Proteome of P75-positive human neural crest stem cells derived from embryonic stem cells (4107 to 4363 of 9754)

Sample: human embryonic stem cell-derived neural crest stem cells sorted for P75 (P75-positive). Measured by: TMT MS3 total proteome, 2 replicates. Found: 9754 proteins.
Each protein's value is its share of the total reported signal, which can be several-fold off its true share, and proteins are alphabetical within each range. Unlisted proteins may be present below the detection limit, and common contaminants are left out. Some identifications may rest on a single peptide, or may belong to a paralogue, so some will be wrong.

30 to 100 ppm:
AATF
ABCA12
ABHD14B
ACAD10
ACAD11
ACBD5
ACSL1
AGAP3
AGO1
AKAP1
ANKRD50
AP1S1
AP1S2
ARB2A
ARFGEF2
ARHGAP26
ARHGEF18
ASAH1
ASAP2
ATG4B
ATP5MC3
ATP5ME
ATP6AP2
ATP7A
ATR
BBX
BCKDK
BCL7A
BLOC1S2
BOLA3
BTBD2
C18orf21
C1orf198
C3orf38
C8orf33
CACNA2D1
CAMK1D
CAMKK2
CASTOR2
CASZ1
CBL
CC2D1B
CCDC137
CCDC57
CCDC91
CDC40
CDK4
CDK5RAP2
CEP350
CERS5
CHD9
CHKB
CHST14
CHTOP
CHUK
CLMN
CLP1
CMC1
COL8A1
COPS7B
COQ5
CRB2
CSRP1
CTIF
CUTA
DCAF16
DENND2A
DGKZ
DHPS
DHRS7B
DOCK5
DUS1L
EED
EEF1AKMT1
EHD2
EMC2
EMG1
EPDR1
EPHA4
EPHB3
ERMP1
ETFDH
EXTL3
EYA3
FIBP
FLAD1
FNBP4
FOXRED1
FSD1
FUCA1
FUNDC2
FZD1
FZD2
GALE
GAS2
GATC
GCA
GDAP1
GFM2
GGT7
GPX1
GSE1
GSTK1
HACL1
HEATR6
HEPH
HERPUD1
HIKESHI
HPS3
HSD3B1
HSPA6
ICMT
IFT122
IFT81
IGSF3
IL1RAP
INCENP
INTS11
INTS12
INTS7
JMJD1C
KCTD5
KDM2B
KIF3B
LAMA1
LGMN
LIPA
LYRM2
MAGI1
MAP3K4
MAPK8
MCU
MED14
MED18
METTL15
METTL3
MGAT1
MOB3B
MORF4L1
MRPL54
MTCL1
MTG1
MYG1
NBEA
NCAPG2
NCOA2
NF2
NFS1
NISCH
NMNAT1
NOA1
NOC4L
NOTCH3
NPHP1
NRM
NUBP2
NUP42
NYNRIN
OR1M1
OSBPL2
PAK4
PCBP4
PDZD11
PDZD8
PFKFB2
PHF21A
PLXNB1
POLR1D
POLR2I
POMK
POMP
PRDM10
PRKAR2B
PRKCE
PRKCG
PTN
PTPN9
PTTG1IP
RABEP2
RABGGTB
RABL2B
RAI1
RALGAPA1
RB1CC1
RCOR1
REXO2
RICTOR
RPA2
RPL7L1
RPLP1
RRAGB
RRAGC
RSRC1
SAMD1
SARM1
SC5D
SCAF1
SELENOS
SELENOW
SETMAR
SIPA1L1
SIX5
SLC12A6
SLC29A1
SLC2A3
SNAP23
SNIP1
SNRPE
SNX4
SPOUT1
SRP19
SSU72
STAT6
STK33
SVBP
TAF5
TAF9
TCF7L2
TDRD6
TEAD1
TIA1
TIMM13
TJAP1
TLK2
TMEM11
TMSB4X
TOLLIP
TOMM22
TRAPPC11
TRIM13
TRIM3
TRIM5
TRMT11
TSR2
TTC33
TUSC3
TYW1
UBE2L6
UBR2
UNC13C
UTP3
VIPAS39
VKORC1L1
VLDLR
VPS37A
WBP2
WDR45
WDR46
WDR5
WDR6
WDR91
ZDHHC17
ZFYVE19
ZFYVE21
ZKSCAN1
ZNF516
ZNF629